C31H5.6 (BAAT/acyl-CoA thioester hydrolase protein), Caenorhabditis elegans

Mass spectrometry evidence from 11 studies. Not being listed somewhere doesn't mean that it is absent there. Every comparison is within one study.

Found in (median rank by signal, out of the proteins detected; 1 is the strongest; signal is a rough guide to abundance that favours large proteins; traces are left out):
* intestine [no. 970 of 2100 (1 study)]
* whole organism [no. 2400 of 5100 (2 studies, 2100 to 2600)]
* whole body [no. 2700 of 5100 (3 studies, 2500 to 2900)]
* whole animal [no. 3300 of 5500 (2 studies, 3100 to 3500)]
* young adult [no. 3200 of 4900 (1 study)]

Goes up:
* L3 larvae (exiting dauer) vs dauer larvae — whole daf-2(e1370) mutant Caenorhabditis elegans larvae — 9.1-fold (n=3)
* added Sip1 vs no added chaperone — insoluble fraction of lysate from non-synchronized hsp-17 deletion Caenorhabditis elegans heated at 37 °C — 3-fold (n=4)

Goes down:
* ufd-3 mutant vs wild type — whole Caenorhabditis elegans worms — 1.6-fold (n=3)
* added Sip1 vs no added chaperone — soluble fraction of lysate from non-synchronized hsp-17 deletion Caenorhabditis elegans heated at 37 °C — 1.6-fold (n=4)

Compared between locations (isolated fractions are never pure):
* gonad vs intestine, tissue pooled from five worms — Caenorhabditis elegans — quantified only in intestine, 5 worms (n=4)
* gonad vs intestine — Caenorhabditis elegans — quantified only in intestine (n=3)